## Ltb – Lymphotoxin-beta in Mus musculus

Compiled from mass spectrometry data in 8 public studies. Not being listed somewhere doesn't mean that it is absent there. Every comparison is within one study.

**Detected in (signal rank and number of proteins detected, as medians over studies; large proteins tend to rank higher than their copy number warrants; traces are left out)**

  induced regulatory T cells | #2500 of 3800 (1 study)

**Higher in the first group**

  TLR9 ligand added vs none, in Rock1 knockout B cells stimulated with anti-IgM and anti-CD40 — splenic CD23+ B cells from mice, purified and stimulated in vitro — 1.4x (n=4)
  FOXK1 overexpression vs empty vector, both activated with CD3/CD28 for 48 h — primary CD4+ T cells from mice transduced with a Foxk1 vector vs primary CD4+ T cells from mice transduced with an empty vector — 1.8x (n=4)
  CD3/CD28 stimulation for 48 h vs not stimulated, Foxk1 knockout — CD8+ T cells from wild-type mice — 1.8x (n=4)
  Usp30 knockout vs wild type, IL-2 maintained — in vitro activated cytotoxic T lymphocytes from mouse, maintained in IL-2 — 2.1x (n=4)

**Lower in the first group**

  LPS + IL-4 stimulation vs naive — primary B cells from mouse lymph nodes, activated in culture — quantified only in naive (n=3)
  activated vs naive — primary B cells from mouse lymph nodes — quantified only in Naive (n=3)
  LPS and IL-4 (24 h) vs naive — CD19+ B cells sorted from lymph nodes of adult C57BL/6 mice — quantified only in naive (n=3)
  anti-CD40 (40 h) vs naive — B cells purified from lymph nodes of adult C57BL/6 mice — 3.3x (n=3)
  anti-CD40 + IL-4 (40 h) vs naive — B cells purified from lymph nodes of adult C57BL/6 mice — 6.1x (n=3)
  anti-IgM (40 h) vs naive — B cells purified from lymph nodes of adult C57BL/6 mice — quantified only in naive (n=3)
  anti-IgM + anti-CD40 (40 h) vs naive — B cells purified from lymph nodes of adult C57BL/6 mice — quantified only in naive (n=3); this study has 2 more such comparisons
  4 weeks vs 1 week of age — brain of C57BL/6J mice — 1.6x (n=9)
  CD3/CD28 activation for 24 h vs non-stimulated, empty vector — primary CD4+ T cells from mice transduced with an empty vector — 1.7x (n=4)
  CD3/CD28 activation for 48 h vs non-stimulated, empty vector — primary CD4+ T cells from mice transduced with an empty vector — 2.2x (n=4)
  Dot1l knockout vs wild type — mouse CD8 T cells activated and expanded in culture for 8 days — 2.3x (n=4)
  SGC-0946 vs DMSO — mouse CD8 T cells activated and expanded in culture for 8 days — 2.5x (n=4)
  Foxk1 knockout vs wild type, CD3/CD28 stimulation for 24 h — CD8+ T cells from wild-type mice — 1.7x (n=4)